== Toxoplasma gondii GYF domain-containing protein (TGGT1_298610) [S7ULJ6] ==

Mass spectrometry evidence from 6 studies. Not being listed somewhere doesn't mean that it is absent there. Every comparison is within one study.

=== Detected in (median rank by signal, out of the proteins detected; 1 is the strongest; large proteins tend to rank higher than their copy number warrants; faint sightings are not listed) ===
* tachyzoites; #280 of 4400 (3 studies, 190 to 370)
* cultured cells; #320 of 2600 (1 study)

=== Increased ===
* Toxoplasma gondii infection vs uninfected [cultured human cells]: quantified only in infected (n=6)

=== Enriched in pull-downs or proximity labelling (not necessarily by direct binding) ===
* TgTEP-TurboID vs wild type, 30 min biotin [streptavidin pull-downs of biotinylated proteins from Toxoplasma gondii RH tachyzoites]: quantified only in TgTEP-TurboID 30 min (n=3)